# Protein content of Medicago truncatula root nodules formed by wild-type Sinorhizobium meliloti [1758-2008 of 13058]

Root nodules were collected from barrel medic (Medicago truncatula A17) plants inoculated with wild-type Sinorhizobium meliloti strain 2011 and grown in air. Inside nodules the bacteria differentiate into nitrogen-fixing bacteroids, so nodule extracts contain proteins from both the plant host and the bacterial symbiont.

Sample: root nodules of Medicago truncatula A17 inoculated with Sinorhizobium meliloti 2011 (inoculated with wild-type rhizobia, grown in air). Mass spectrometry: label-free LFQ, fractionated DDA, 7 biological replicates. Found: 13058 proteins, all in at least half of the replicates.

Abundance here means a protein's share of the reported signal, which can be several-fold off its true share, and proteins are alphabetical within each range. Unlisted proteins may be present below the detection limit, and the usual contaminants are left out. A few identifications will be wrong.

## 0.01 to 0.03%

| id | protein | organism |
| --- | --- | --- |
| 11406014 | ATP synthase G subunit family protein | Medicago truncatula |
| 11406365 | L-lactate dehydrogenase | Medicago truncatula |
| 11406506 | Putative major facilitator superfamily domain-containing protein | Medicago truncatula |
| 11407914 | Cysteine proteinase inhibitor | Medicago truncatula |
| 11408726 | HEAT | Medicago truncatula |
| 11409065 | Phosphoenolpyruvate carboxylase | Medicago truncatula |
| 11409080 | Glutathione S-transferase, amino-terminal domain protein | Medicago truncatula |
| 11409538 | Putative NAD(P)H oxidase (H(2)O(2)-forming) | Medicago truncatula |
| 11410085 | Laccase | Medicago truncatula |
| 11411047 | Mitochondrial pyruvate carrier | Medicago truncatula |
| 11411112 | AP-1 complex subunit gamma | Medicago truncatula |
| 11411905 | Ubiquitin carboxyl-terminal hydrolase | Medicago truncatula |
| 11413175 | 2-hydroxyisoflavanone dehydratase | Medicago truncatula |
| 11414550 | 40S ribosomal S3-like protein | Medicago truncatula |
| 11414762 | Expansin | Medicago truncatula |
| 11414871 | Tubulin beta chain | Medicago truncatula |
| 11414964 | Glycine-rich protein | Medicago truncatula |
| 11417445 | OSBP(Oxysterol-binding protein)-related protein 4C | Medicago truncatula |
| 11417848 | Putative ubiquitin interacting, EF-hand domain pair | Medicago truncatula |
| 11419010 | Putative RNA recognition motif domain, nucleotide-binding alpha-beta plait domain-containing protein | Medicago truncatula |
| 11419588 | Putative thioredoxin-like protein | Medicago truncatula |
| 11419892 | Peptidylprolyl isomerase | Medicago truncatula |
| 11420551 | Plastid fibrillin | Medicago truncatula |
| 11422025 | Putative aminoacyltransferase, E1 ubiquitin-activating enzyme | Medicago truncatula |
| 11422146 | Protein transport protein Sec61 subunit beta | Medicago truncatula |
| 11423138 | Glycolipid transfer protein (GLTP) family protein | Medicago truncatula |
| 11423271 | Putative threonine synthase | Medicago truncatula |
| 11423961 | Peptidylprolyl isomerase | Medicago truncatula |
| 11424483 | Viral A-type inclusion protein, putative | Medicago truncatula |
| 11424725 | Haloacid dehalogenase-like hydrolase | Medicago truncatula |
| 11425222 | Developmentally regulated GTP-binding protein | Medicago truncatula |
| 11425778 | Serine/threonine-protein phosphatase 2A 55 kDa regulatory subunit B | Medicago truncatula |
| 11425862 | Perchloric acid soluble translation inhibitor-like protein | Medicago truncatula |
| 11426339 | 40S ribosomal protein S30 | Medicago truncatula |
| 11426596 | Coatomer subunit zeta | Medicago truncatula |
| 11426905 | CC1-like splicing factor | Medicago truncatula |
| 11429530 | 40S ribosomal protein S19-1 | Medicago truncatula |
| 11429655 | NADPH--cytochrome P450 reductase | Medicago truncatula |
| 11430186 | Anthranilate phosphoribosyltransferase | Medicago truncatula |
| 11430222 | 40S ribosomal protein S26 | Medicago truncatula |
| 11430272 | Putative sucrose/H+ symporter, plant, major facilitator superfamily domain-containing protein | Medicago truncatula |
| 11430621 | Putative oxidoreductase | Medicago truncatula |
| 11431046 | Leukotriene A-4 hydrolase-like protein | Medicago truncatula |
| 11431269 | Beige/BEACH and WD40 domain protein | Medicago truncatula |
| 11433138 | Non-green plastid inner envelope membrane protein | Medicago truncatula |
| 11433265 | Threonine dehydratase | Medicago truncatula |
| 11435929 | 1-aminocyclopropane-1-carboxylate oxidase | Medicago truncatula |
| 11436358 | Protein disulfide isomerase-like protein | Medicago truncatula |
| 11437022 | Proteinase inhibitor I4, serpin | Medicago truncatula |
| 11437741 | Aldehyde dehydrogenase family 7 member A1 | Medicago truncatula |
| 11437869 | Pectinesterase | Medicago truncatula |
| 11438745 | Putative transferase, protein kinase NAK family | Medicago truncatula |
| 11439215 | Isoleucine-tRNA ligase | Medicago truncatula |
| 11440920 | Aconitate hydratase | Medicago truncatula |
| 11441351 | Trafficking protein particle complex subunit | Medicago truncatula |
| 11441958 | Proteasome subunit beta | Medicago truncatula |
| 11442032 | GDP-4-keto-6-deoxymannose-3, 5-epimerase-4-reductase | Medicago truncatula |
| 11442229 | Lamin-B receptor of tudor domain protein | Medicago truncatula |
| 11442326 | E3 ubiquitin-protein ligase UPL1-like protein | Medicago truncatula |
| 11442340 | Carboxy-terminal TIM barrel domain enolase | Medicago truncatula |
| 11442815 | Calcium-dependent lipid-binding (CaLB domain) family protein | Medicago truncatula |
| 11442989 | Signal recognition particle subunit SRP68 | Medicago truncatula |
| 11443180 | Putative translocation protein Sec62 | Medicago truncatula |
| 11443309 | Alpha-1,4 glucan phosphorylase | Medicago truncatula |
| 11443842 | Eukaryotic translation initiation factor 4E | Medicago truncatula |
| 11444505 | DnaJ-class molecular chaperone | Medicago truncatula |
| 11444562 | Heterogeneous nuclear ribonucleoprotein | Medicago truncatula |
| 11445437 | LRR receptor-like kinase | Medicago truncatula |
| 11445860 | Serine hydroxymethyltransferase | Medicago truncatula |
| 11446469 | Ras GTPase-activating binding-like protein | Medicago truncatula |
| 11446584 | Putative primosome PriB/single-strand DNA-binding protein | Medicago truncatula |
| 11446923 | Malic enzyme | Medicago truncatula |
| 25482355 | Probable 6-phosphogluconolactonase | Medicago truncatula |
| 25482642 | Tobamovirus multiplication-like protein | Medicago truncatula |
| 25482673 | B3 domain transcription factor VRN1-like protein | Medicago truncatula |
| 25483112 | Putative NADP-dependent oxidoreductase domain-containing protein | Medicago truncatula |
| 25483373 | S-formylglutathione hydrolase | Medicago truncatula |
| 25483460 | Putative tyrosine--tRNA ligase | Medicago truncatula |
| 25483747 | Histidyl-tRNA synthetase | Medicago truncatula |
| 25483830 | 1-phosphatidylinositol phosphodiesterase-like protein | Medicago truncatula |
| 25484325 | Poly(RC)-binding-like protein | Medicago truncatula |
| 25484514 | Histone deacetylation protein Rxt3 | Medicago truncatula |
| 25484575 | Starch synthase, chloroplastic/amyloplastic | Medicago truncatula |
| 25484646 | PITH domain plant protein | Medicago truncatula |
| 25484670 | Sodium/hydrogen exchanger | Medicago truncatula |
| 25484830 | Acyl-CoA-binding domain protein | Medicago truncatula |
| 25484844 | Leghemoglobin Lb120-1 | Medicago truncatula |
| 25485057 | Short-chain dehydrogenase TIC 32 | Medicago truncatula |
| 25485080 | Pre-mRNA cleavage factor Im 25 kDa subunit | Medicago truncatula |
| 25485157 | 40S ribosomal protein S3a | Medicago truncatula |
| 25485515 | Dihydrolipoamide acetyltransferase component of pyruvate dehydrogenase complex | Medicago truncatula |
| 25485955 | General regulatory factor 2 | Medicago truncatula |
| 25487379 | Fiber protein Fb34 | Medicago truncatula |
| 25488070 | Acyl-CoA dehydrogenase family protein | Medicago truncatula |
| 25488855 | Cyclin-dependent kinase C-2 | Medicago truncatula |
| 25488952 | Perchloric acid soluble translation inhibitor-like protein | Medicago truncatula |
| 25489334 | NAD(P)-binding rossmann-fold protein | Medicago truncatula |
| 25489712 | UDP-sugar pyrophosphorylase 1 | Medicago truncatula |
| 25489734 | ENTH/VHS/GAT family protein | Medicago truncatula |
| 25489759 | Thioredoxin M-type protein | Medicago truncatula |
| 25490253 | Chromosome condensation regulator RCC1 repeat protein | Medicago truncatula |
| 25490560 | Reticulon-like protein | Medicago truncatula |
| 25491107 | Eukaryotic translation initiation factor 2 subunit beta | Medicago truncatula |
| 25491143 | ATP-dependent Clp protease ATP-binding subunit | Medicago truncatula |
| 25491343 | Cytochrome C oxidase subunit 5b | Medicago truncatula |
| 25491494 | Uncharacterized protein | Medicago truncatula |
| 25491534 | Glutathione S-transferase, amino-terminal domain protein | Medicago truncatula |
| 25492353 | Eukaryotic translation initiation factor 2c | Medicago truncatula |
| 25492521 | Import inner membrane translocase protein | Medicago truncatula |
| 25493282 | Beta-hydroxyacyl-ACP dehydratase | Medicago truncatula |
| 25493453 | Complex I subunit | Medicago truncatula |
| 25493461 | Caffeoyl-CoA 3-O-methyltransferase | Medicago truncatula |
| 25493584 | Sucrose nonfermenting 1(SNF1)-related kinase | Medicago truncatula |
| 25493594 | ATP-dependent Clp protease proteolytic subunit | Medicago truncatula |
| 25493859 | Plant calmodulin-binding-like protein | Medicago truncatula |
| 25495074 | Elongation factor Ts, mitochondrial | Medicago truncatula |
| 25497513 | Putative nucleotide-binding alpha-beta plait domain-containing protein | Medicago truncatula |
| 25497649 | ABC transporter family F protein PpABCF protein | Medicago truncatula |
| 25498485 | OSBP(Oxysterol-binding protein)-related protein 4C | Medicago truncatula |
| 25498527 | Putative tetratricopeptide-like helical domain-containing protein | Medicago truncatula |
| 25498582 | Glycoprotein family protein | Medicago truncatula |
| 25499456 | Peroxiredoxin | Medicago truncatula |
| 25499723 | Putative translational activator Gcn1, TOG domain-containing protein | Medicago truncatula |
| 25499934 | Acetylornithine aminotransferase | Medicago truncatula |
| 25500380 | Putative vacuolar protein sorting protein 26 related protein | Medicago truncatula |
| 25500446 | Transmembrane 9 superfamily member | Medicago truncatula |
| 25500842 | Polygalacturonase/glycoside hydrolase family protein | Medicago truncatula |
| 25501009 | 4-hydroxy-tetrahydrodipicolinate synthase | Medicago truncatula |
| 25501761 | Nuclear transport factor 2 | Medicago truncatula |
| 25502051 | GMP synthase [glutamine-hydrolyzing] protein | Medicago truncatula |
| A0A072TSJ2 | Alpha amylase domain protein | Medicago truncatula |
| A0A072TXQ6 | Phosphoglucan phosphatase LSF1 | Medicago truncatula |
| A0A072TY87 | Uncharacterized protein | Medicago truncatula |
| A0A072U1Q0 | Insulin-degrading enzyme | Medicago truncatula |
| A0A072U3U9 | Indole-3-glycerol phosphate lyase IGL1 | Medicago truncatula |
| A0A072UBU6 | Phosphoglucan, water dikinase | Medicago truncatula |
| A0A072UJA6 | M28 Zn-peptidase nicastrin | Medicago truncatula |
| A0A072UPX8 | Endoplasmic reticulum transmembrane protein | Medicago truncatula |
| A0A072V6U4 | Imidazole glycerol phosphate synthase hisHF | Medicago truncatula |
| A0A072VF72 | Scythe protein ubiquitin-like domain protein | Medicago truncatula |
| A0A072VRW6 | Uncharacterized protein | Medicago truncatula |
| A2Q340 | Acyl-CoA-binding domain protein | Medicago truncatula |
| aatC | putative aminotransferase | Sinorhizobium meliloti |
| acsA1 | putative acetyl-coenzyme A synthetase | Sinorhizobium meliloti |
| B7FHF4 | Ribosomal protein L19 | Medicago truncatula |
| B7FHU0 | Methyltransferase | Medicago truncatula |
| B7FJ14 | Phosphoribosylformylglycinamidine cyclo-ligase | Medicago truncatula |
| B7FME7 | GATA type zinc finger transcription factor family protein | Medicago truncatula |
| cbrA | Two-component histidine kinase,stationary-phase regulator of cell surface physiology and symbiosis | Sinorhizobium meliloti |
| cobU | Probablenicotinate-nucleotide--dimethylbenzimidazolephosphoribosyltransferase | Sinorhizobium meliloti |
| cyaF3 | putative adenylate/guanylate cyclase | Sinorhizobium meliloti |
| dcp | putative Peptidyl-dipeptidase Dcp | Sinorhizobium meliloti |
| dksA | Putative DnaK suppresor protein | Sinorhizobium meliloti |
| dnaB | putative replicative DNA helicase | Sinorhizobium meliloti |
| dnaN | putative DNA polymerase III,beta chain | Sinorhizobium meliloti |
| fabA | putative 3-hydroxydecanoyl-acyl-carrier-protein dehydratase | Sinorhizobium meliloti |
| fabB | putative 3-oxoacyl-acyl-carrier-protein synthase I | Sinorhizobium meliloti |
| fbpA | Fe3+ ABC transporter | Sinorhizobium meliloti |
| fixJ | FixJ response regulator | Sinorhizobium meliloti |
| fixN1 | FixN1 cytochrome c oxidase subunit 1 | Sinorhizobium meliloti |
| frcB | Putative fructose ABC-type transport system,periplasmic component | Sinorhizobium meliloti |
| G7I2V8 | Methyl-CpG-binding domain protein | Medicago truncatula |
| G7I3K9 | Vacuolar protein sorting-associated protein 11 homolog | Medicago truncatula |
| G7I4H1 | Patatin | Medicago truncatula |
| G7I5I7 | DUF640 family protein | Medicago truncatula |
| G7I8P9 | Putative translationally controlled tumor protein | Medicago truncatula |
| G7IHR1 | Glycoside hydrolase family 1 protein | Medicago truncatula |
| G7II96 | Topless-like protein | Medicago truncatula |
| G7IPB4 | NADH-ubiquinone oxidoreductase complex I, 21 kDa subunit | Medicago truncatula |
| G7J2N4 | Protein prenylyltransferase superfamily protein | Medicago truncatula |
| G7J7J7 | RuvB-like helicase | Medicago truncatula |
| G7JCF5 | Protein TOC75 | Medicago truncatula |
| G7JDV4 | Electron transfer flavoprotein subunit alpha | Medicago truncatula |
| G7JJV9 | Fructose-bisphosphate aldolase | Medicago truncatula |
| G7JKH0 | Acyl-protein thioesterase, putative | Medicago truncatula |
| G7JPU2 | Putative dual-specificity kinase TKL-Pl-4 family | Medicago truncatula |
| G7JT41 | Phenylalanyl-tRNA synthetase beta chain | Medicago truncatula |
| G7KAQ8 | Calmodulin-domain kinase CDPK protein | Medicago truncatula |
| G7KFW2 | Adenine nucleotide alpha hydrolase superfamily protein | Medicago truncatula |
| G7KH23 | LRR receptor-like kinase | Medicago truncatula |
| G7KSE0 | Lecithin:cholesterol acyltransferase family protein | Medicago truncatula |
| G7KW01 | D-alanine-D-alanine ligase | Medicago truncatula |
| G7LEB3 | Carboxypeptidase | Medicago truncatula |
| G7LHC7 | TPR domain kinase | Medicago truncatula |
| G7LIZ2 | Lipoxygenase | Medicago truncatula |
| G8A1U2 | LysM domain GPI-anchored protein | Medicago truncatula |
| gpmA | putative phosphoglycerate mutase 1 protein | Sinorhizobium meliloti |
| GSA | Glutamate 1-semialdehyde aminotransferase | Medicago truncatula |
| gshB1 | Putative glutathione synthetase | Sinorhizobium meliloti |
| gst7 | Putative glutathione S-transferase | Sinorhizobium meliloti |
| ID:35918673 | hypothetical protein | Sinorhizobium meliloti |
| ID:35965271 | Putative NADH dehydrogenase/NAD | Sinorhizobium meliloti |
| ID:35965529 | putative membrane lipoprotein | Sinorhizobium meliloti |
| ID:35965660 | putative aminopeptidase | Sinorhizobium meliloti |
| ID:35965800 | putative small heat shock protein | Sinorhizobium meliloti |
| ID:35965864 | Putative oxidoreductase | Sinorhizobium meliloti |
| ID:35965949 | hypothetical protein | Sinorhizobium meliloti |
| ID:35966315 | hypothetical protein | Sinorhizobium meliloti |
| ID:35966463 | putative peroxiredoxin protein | Sinorhizobium meliloti |
| ID:35966612 | Putative glycine betaine ABC transporter,periplasmic substrate-binding component | Sinorhizobium meliloti |
| ID:35966816 | putative signal peptide protein | Sinorhizobium meliloti |
| ID:35966933 | Ribonuclease J | Sinorhizobium meliloti |
| ID:35967163 | Hypothetical protein | Sinorhizobium meliloti |
| ID:35967208 | Hypothetical protein | Sinorhizobium meliloti |
| ID:35967987 | ABC transporter,periplasmic solute-binding component | Sinorhizobium meliloti |
| ID:35968543 | Spermidine/putrescine ABC transporter ATP-binding subunit | Sinorhizobium meliloti |
| ID:35968694 | Putative hydrolase | Sinorhizobium meliloti |
| ID:35973303 | Putative ATP-binding ABC transporter | Sinorhizobium meliloti |
| ilvD2 | putative dihydroxy-acid dehydratase | Sinorhizobium meliloti |
| kdtA | Putative 3-deoxy-D-manno-octulosonic-acid transferase | Sinorhizobium meliloti |
| leuS | putative leucyl-tRNA synthetase | Sinorhizobium meliloti |
| metQ | putative D-methionine-binding lipoprotein MetQ | Sinorhizobium meliloti |
| MtN6 | Nodulin 6 | Medicago truncatula |
| MTR_0025s0060 | Tripeptidyl peptidase II | Medicago truncatula |
| MTR_0032s0170 | Nodule Cysteine-Rich (NCR) secreted peptide | Medicago truncatula |
| MTR_1g086230 | Receptor-like kinase | Medicago truncatula |
| MTR_1g088260 | DUF538 family protein | Medicago truncatula |
| MTR_2g102435 | Amino-terminal acetyltransferase, putative | Medicago truncatula |
| MTR_2g102670 | Drug resistance transporter-like ABC domain protein | Medicago truncatula |
| MTR_3g012380 | Nodule Cysteine-Rich (NCR) secreted peptide | Medicago truncatula |
| MTR_3g106900 | Clathrin assembly plant-like protein, putative | Medicago truncatula |
| MTR_3g109300 | 26S proteasome non-ATPase regulatory subunit-like protein | Medicago truncatula |
| MTR_4g061130 | Mitogen-activated protein kinase | Medicago truncatula |
| MTR_4g086400 | Alcohol dehydrogenase zinc-binding domain protein | Medicago truncatula |
| MTR_4g090620 | 3-dehydroquinate dehydratase/shikimate dehydrogenase | Medicago truncatula |
| MTR_4g120950 | Nodulin-13 | Medicago truncatula |
| MTR_5g058430 | N-acyl-L-amino-acid amidohydrolase | Medicago truncatula |
| MTR_5g062610 | Nodule Cysteine-Rich (NCR) secreted peptide | Medicago truncatula |
| MTR_7g017630 | Putative amino acid transporter, transmembrane domain-containing protein | Medicago truncatula |
| MTR_7g092810 | Putative cyclase-associated protein CAP/septum formation inhibitor MinC | Medicago truncatula |
| MTR_8g035900 | NADH-ubiquinone oxidoreductase 19 kDa subunit family protein | Medicago truncatula |
| nodM | NodM Glucosamine--fructose-6-phosphate aminotransferase | Sinorhizobium meliloti |
| nuoL | putative NADH dehydrogenase I chain L transmembrane protein | Sinorhizobium meliloti |
| parB | putative chromosome partitioning protein ParB | Sinorhizobium meliloti |
| pgk | putative phosphoglycerate kinase | Sinorhizobium meliloti |
| phnM | Putative hydrolase | Sinorhizobium meliloti |
| PLC1 | Phosphoinositide phospholipase C | Medicago truncatula |
| pyrE | putative orotate phosphoribosyltransferase | Sinorhizobium meliloti |
| Q2HSV2 | Putative thioredoxin-like protein | Medicago truncatula |
| Q2HUG8 | Translocase of chloroplast | Medicago truncatula |
| repA2 | RepA2 replication protein | Sinorhizobium meliloti |
| rpiA | putative ribose 5-phosphate isomerase | Sinorhizobium meliloti |
| secD2 | Putative protein-export membrane protein | Sinorhizobium meliloti |
| soxD2 | Putative sarcosine oxidase delta subunit | Sinorhizobium meliloti |
| sseA | Putative 3-mercaptopyruvate sulfurtransferase | Sinorhizobium meliloti |
| sufS | putative cysteine desulfurase | Sinorhizobium meliloti |
| tatA | Sec-independent protein translocase protein TatA | Sinorhizobium meliloti |
| thrS | putative threonyl-tRNA synthetase | Sinorhizobium meliloti |
| trpD | putative anthranilate phosphoribosyltransferase | Sinorhizobium meliloti |
| trpS | putative tryptophanyl-tRNA synthetase | Sinorhizobium meliloti |
| ureE | Putative urease accessory protein | Sinorhizobium meliloti |